Peroxisomal coenzyme A diphosphatase 1, peroxisomal (PCD1), Saccharomyces cerevisiae [Q12524]

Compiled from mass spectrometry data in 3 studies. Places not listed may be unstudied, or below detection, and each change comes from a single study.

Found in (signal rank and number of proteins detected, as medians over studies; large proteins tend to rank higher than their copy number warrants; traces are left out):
* meiotic cells | no. 1700 of 2600 (1 study)

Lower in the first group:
* Sam37 S194E,S199E,T201E phosphomimetic mutant vs wild type, both at 37 °C — mitochondria isolated from Saccharomyces cerevisiae YPH499 cells — 1.6× (n=4)

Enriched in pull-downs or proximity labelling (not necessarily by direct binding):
* Tom6 Pfa trap-peptide pull-down vs cysteine-blocked control beads — pull-downs with peptide-coupled SulfoLink beads from cytosolic fractions of Saccharomyces cerevisiae grown on glycerol medium — quantified only in Tom6 Pfa peptide (n=3)